Smg1 Serine/threonine-protein kinase SMG1, Mus musculus

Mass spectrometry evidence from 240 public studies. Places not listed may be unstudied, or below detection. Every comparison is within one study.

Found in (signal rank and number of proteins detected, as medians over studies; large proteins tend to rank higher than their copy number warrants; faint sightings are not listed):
ML-1 cells — rank 520 of 7000 (1 study)
corpus callosum — rank 510 of 4500 (1 study)
alveolar macrophages — rank 500 of 4000 (1 study)
cortical neurons (Mus musculus with West Nile virus) — rank 730 of 4800 (1 study)
Hepa 1-6 cells — rank 980 of 7800 (1 study)
tendon — rank 560 of 2300 (1 study)
MH22a cells — rank 970 of 6300 (1 study)
B16-F10 cells — rank 1100 of 7400 (1 study)
lymph node T cells — rank 1100 of 7000 (1 study)
B cells — rank 1200 of 6800 (2 studies, 330 to 2000)
fetal liver HSPCs — rank 830 of 3300 (1 study)
activated CD4+ T cells — rank 1100 of 4600 (2 studies, 860 to 1300)
bone marrow-derived dendritic cells — rank 830 of 2600 (1 study)
naive CD4+ T cells — rank 1200 of 4200 (2 studies)
bone marrow neutrophils — rank 1200 of 4200 (1 study)
Th2 cells — rank 1600 of 7200 (2 studies, 1500 to 1600)
lung fibroblasts — rank 1600 of 7100 (1 study)
embryo head — rank 1600 of 7400 (1 study)
Th17 cells — rank 1600 of 6000 (1 study)
primary myoblasts — rank 1700 of 6000 (1 study)
activated B cells — rank 1900 of 7800 (2 studies, 1500 to 2400)
blood myeloid cells — rank 1700 of 6000 (1 study)
E0771 cells — rank 1800 of 6000 (1 study)
N9 microglia — rank 1900 of 6300 (1 study)
bone marrow-derived dendritic cells (Mus musculus with Murine coronavirus) — rank 1200 of 2600 (1 study)
round spermatids — rank 2100 of 7000 (1 study)
spermatocytes — rank 2100 of 7000 (1 study)
NSC-34 cells — rank 2000 of 6300 (1 study)
spleen B cells — rank 2000 of 5900 (2 studies, 1500 to 2400)
cortical astrocytes — rank 2100 of 6500 (1 study)
cortical GFP-negative cells — rank 1700 of 3900 (2 studies, 1300 to 2100)
bone marrow-derived macrophages — rank 2200 of 6300 (5 studies, 1100 to 4100)
cortical neurons — rank 2100 of 5800 (6 studies, 650 to 3600)
intestinal organoids — rank 2000 of 5300 (2 studies, 1300 to 2800)
granulosa cells — rank 1600 of 3200 (1 study)
subcutaneous adipose tissue — rank 2700 of 8700 (1 study)
visceral adipose tissue — rank 2800 of 8700 (1 study)
brown adipose tissue — rank 2200 of 5300 (2 studies, 1200 to 3200)
striatum — rank 2500 of 7000 (2 studies, 1500 to 3500)
pancreas — rank 2600 of 7400 (2 studies, 1400 to 3800)
spermatogonia — rank 2600 of 7300 (1 study)
ovary — rank 2500 of 6900 (2 studies, 600 to 4500)
brain — rank 2500 of 6900 (15 studies, middle half 2100 to 3400)
preosteoclasts — rank 2300 of 5600 (1 study)
primary neurons — rank 3000 of 9200 (1 study)
colon — rank 2700 of 7500 (1 study)
small intestine — rank 2400 of 6000 (2 studies, 2200 to 2700)
mini-oocytes — rank 2500 of 6000 (1 study)
CD4+ T cells — rank 2700 of 7100 (5 studies, 2500 to 4400)
T cells — rank 2700 of 6800 (2 studies, 2300 to 3100)
MIN6 cells — rank 3000 of 8300 (1 study)
lung neutrophils — rank 2100 of 4200 (1 study)
AML cells — rank 2500 of 5600 (1 study)
somites — rank 2900 of 7500 (1 study)
cytotoxic T cells — rank 2700 of 6600 (5 studies, 2500 to 3200)
MutuDC cells — rank 2700 of 6400 (1 study)
anterior presomitic mesoderm — rank 2900 of 7500 (1 study)
posterior presomitic mesoderm — rank 2900 of 7400 (1 study)
blood progenitor cells — rank 3100 of 8300 (1 study)
kidney glomerulus — rank 3200 of 8800 (1 study)
kidney — rank 2600 of 5900 (5 studies, 1900 to 3800)
colon epithelial cells — rank 2900 of 6800 (3 studies, 980 to 3200)
embryonic stem cells — rank 2600 of 5700 (13 studies, middle half 2200 to 3200)
stomach — rank 3000 of 7100 (1 study)
embryonic fibroblasts — rank 2900 of 6800 (14 studies, middle half 2100 to 4300)
C2C12 myotubes — rank 2600 of 5300 (2 studies, 460 to 4800)
CD8+ T cells — rank 3000 of 6800 (9 studies, middle half 2200 to 3400)
jejunum — rank 3200 of 7600 (2 studies, 1100 to 5300)
spleen — rank 3000 of 6600 (7 studies, 470 to 5100)
dorsal root ganglion — rank 3200 of 7900 (3 studies, 3100 to 4100)
embryonic cerebral cortex — rank 2900 of 6200 (2 studies, 2600 to 3200)
muscle stem cells — rank 2800 of 5900 (2 studies, 1700 to 3900)
podocytes — rank 3200 of 7400 (1 study)
subcutaneous white adipose tissue — rank 2800 of 5900 (2 studies, 2700 to 3000)
bEnd.3 cells — rank 2800 of 5600 (1 study)
embryo — rank 2800 of 5700 (1 study)
large intestine — rank 3200 of 7300 (1 study)
gonadal adipose tissue — rank 3000 of 6400 (1 study)
iKras PDAC cells — rank 2700 of 5100 (1 study)
paw skin — rank 3200 of 6900 (2 studies, 1500 to 4800)
cardiac outflow tract — rank 3000 of 6200 (1 study)
peritoneal mast cells — rank 2700 of 4700 (1 study)
NIH-3T3 cells — rank 3100 of 6200 (4 studies, 730 to 4500)
head — rank 3000 of 5800 (1 study)
glomeruli — rank 3900 of 9700 (1 study)
spinal cord macrophages — rank 3600 of 8400 (1 study)
spleen T cells — rank 2300 of 3300 (1 study)
bone marrow — rank 3500 of 7600 (2 studies, 1900 to 5100)
fibroblasts — rank 3200 of 6400 (2 studies)
Ba/F3 cells — rank 3000 of 5300 (2 studies, 2800 to 3100)
cerebral cortex — rank 3400 of 6600 (3 studies, 2100 to 3800)
liver — rank 3300 of 6100 (16 studies, middle half 2400 to 3500)
naive CD8+ T cells — rank 2900 of 4700 (2 studies, 2600 to 3200)
calvarial osteoblasts — rank 2900 of 4800 (1 study)
ileum — rank 3300 of 6100 (1 study)
leukemia stem cells — rank 3300 of 6100 (2 studies, 2100 to 4500)
natural killer cells — rank 2900 of 4600 (1 study)
activated splenocytes — rank 3100 of 5000 (1 study)
liver sinusoidal endothelial cells — rank 3500 of 6500 (1 study)
pericytes — rank 3100 of 5000 (1 study)
thalamus — rank 4100 of 8800 (1 study)
bone marrow inflammatory monocytes — rank 3600 of 6700 (1 study)
immortalized bone marrow-derived macrophages — rank 3000 of 4400 (1 study)
LLC cells — rank 3300 of 5500 (1 study)
distal colon — rank 3500 of 6000 (1 study)
lung tumor — rank 3000 of 4400 (1 study)
testis — rank 3900 of 7200 (5 studies, 270 to 6400)
proximal colon — rank 3500 of 5900 (1 study)
neocortex — rank 3300 of 5100 (1 study)
thymus — rank 4100 of 7800 (3 studies, 1700 to 4200)
immortalized macrophages — rank 3300 of 4900 (1 study)
gastruloids — rank 3300 of 5000 (1 study)
prefrontal cortex — rank 3700 of 6300 (2 studies, 3500 to 3900)
microglia — rank 3900 of 6800 (2 studies, 3800 to 4000)
lung adenocarcinoma cells — rank 3500 of 5500 (1 study)
C2C12 cells — rank 4000 of 7200 (1 study)
gonadal white adipocytes — rank 4200 of 7600 (1 study)
cancer-associated fibroblasts — rank 3700 of 5500 (1 study)
cerebellum — rank 4000 of 6600 (3 studies, 2300 to 4700)
LM3 cells — rank 3800 of 5800 (1 study)
intestinal epithelial cells — rank 4300 of 7300 (1 study)
mast cells — rank 4100 of 6600 (1 study)
hippocampal neurons — rank 4500 of 8000 (1 study)
hippocampus — rank 3900 of 5800 (9 studies, middle half 3100 to 4400)
CGR8 cells — rank 4100 of 6000 (1 study)
pancreatic islets — rank 4800 of 8500 (2 studies, 4200 to 5500)
IMG microglial cells — rank 4800 of 8100 (1 study)
BV-2 cells — rank 4500 of 7100 (2 studies, 3800 to 5200)
hepatoma cells — rank 5300 of 8600 (1 study)
lung — rank 5000 of 7700 (6 studies, 900 to 6000)
pluripotent stem cells — rank 4800 of 7000 (1 study)
thoracic aorta — rank 5200 of 7900 (1 study)
pancreatic cancer cells — rank 5000 of 7100 (1 study)

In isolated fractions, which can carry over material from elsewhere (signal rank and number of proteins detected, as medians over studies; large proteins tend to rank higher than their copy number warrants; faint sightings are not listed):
brain, RNA-bound proteins (XRNAX) — rank 120 of 670 (1 study)
brain endothelial cells, extracellular vesicles — rank 690 of 4900 (1 study)
J774 macrophages, light membranes — rank 560 of 3100 (1 study)
hippocampus, synaptic membranes — rank 570 of 2900 (1 study)
prefrontal cortex, synaptic membranes — rank 630 of 3100 (1 study)
striatum, synaptic membranes — rank 630 of 3000 (1 study)
cerebellum, synaptic membranes — rank 720 of 3000 (1 study)
cerebral cortex, synaptoneurosomes — rank 2100 of 8600 (1 study)
bone marrow, cytoplasm — rank 2200 of 8000 (1 study)
bone marrow, membranes — rank 2700 of 8900 (1 study)

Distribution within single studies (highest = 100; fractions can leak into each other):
spleen 100, bone marrow 97, subcutaneous white adipose tissue 69, small intestine 67, down to liver 42
paw skin 100, dorsal spinal cord 65, dorsal root ganglion 24, sciatic nerve 9

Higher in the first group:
SCF (1 h) vs vehicle — ex vivo lumbar dorsal root ganglia of adult male C57BL/6 mice — 2.3× (n=5)
day 4 neutrophils vs day 0 progenitors, control cells — neutrophils differentiated from mouse Hoxb8 cells for 4 days vs mouse Hoxb8 cell-derived progenitors, before differentiation — 1.7× (n=3)
Pam3CSK4 priming then transfected Kdo2-lipid A vs untreated — immortalized bone-marrow-derived macrophages from mice — 1.8× (n=3)
differentiated enterocyte-like state (Wnt inhibition with IWP-2) vs crypt-like state (Wnt stimulation with CHIR99021) — mini-gut organoids grown from mouse Lgr5+ intestinal stem cells in Matrigel — 2.7× (n=3)
differentiated (Wnt inhibition, IWP-2) vs crypt-like (Wnt stimulation, CHIR99021) — mini-gut organoids grown in Matrigel from mouse Lgr5+ intestinal stem cells — 2.7× (n=3)
4 weeks vs 1 week of age — kidney of C57BL/6J mice — 2.3× (n=10)
4F mini-oocytes (day 21) vs in vivo fully grown oocytes — oocyte-like cells (mini-oocytes) induced in culture from mouse embryonic stem cells vs fully grown oocytes collected from ovaries of mice — 2.6× (n=3)
8F mini-oocytes (day 21) vs in vivo fully grown oocytes — oocyte-like cells (mini-oocytes) induced in culture from mouse embryonic stem cells vs fully grown oocytes collected from ovaries of mice — 1.9× (n=3)

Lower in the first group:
CYLD-deficient vs wild-type, day 3 of reprogramming — mouse embryonic fibroblasts and early iPSC colonies during reprogramming with Yamanaka factors — 1.6× (n=3)
CYLD-deficient vs wild-type, day 4 of reprogramming — mouse embryonic fibroblasts and early iPSC colonies during reprogramming with Yamanaka factors — 1.7× (n=3)
Clpp knockout plus Lonp1 knockdown vs control — immortalized mouse embryonic fibroblasts — quantified only in control (n=3)
Lonp1 siRNA knockdown vs non-targeting siRNA, both in Clpp knockout cells — immortalized mouse embryonic fibroblasts — quantified only in CLPP KO (n=3)
IgE and IL-4 vs untreated — cultured primary mouse mast cells — 1.7× (n=4)
postnatal day 15 vs day 10 — oocytes isolated from mouse ovaries — 2.5× (n=6)

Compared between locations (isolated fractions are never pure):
GFP-positive interneurons vs GFP-negative cells, both sham — Mus musculus — 2.1× higher (n=6)
dorsal spinal cord vs dorsal root ganglia — Mus musculus — 2.7× higher (n=6)
kidney vs brain — Mus musculus — 1.3× higher (n=2)
nucleus vs cytosol — mouse neural stem cells — 1.7× lower (n=4)

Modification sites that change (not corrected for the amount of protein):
S2945 phosphorylation (Q8BKX6): pilocarpine-induced status epilepticus vs mock treatment, both 4 h after, diazepam given to both — hippocampus of adult male C57BL/6N mice — 1.5× higher (n=4)
S3567 phosphorylation (Q8BKX6): EPO vs untreated, wild-type JAK2 — mouse Ba/F3 pro-B cells expressing JAK2 — 5.6× lower (n=4)
S3567 phosphorylation (Q8BKX6): etoposide (0.5 µM, 4 h) vs untreated — mouse embryonic stem cells grown in SILAC medium — 1.8× lower (n=2)
S3567 and/or T3570 phosphorylation (Q8BKX6): 32 °C vs 37 °C, both in 350 mOsm/l medium — quiescent primary lung fibroblasts from mice, grown to confluence in culture — 1.6× higher (n=2)
T3570 phosphorylation (Q8BKX6): Fgfr2 lacking exon 18 vs full-length Fgfr2 — mouse NMuMG mammary epithelial cells stably expressing the indicated construct — 1.6× lower (n=4)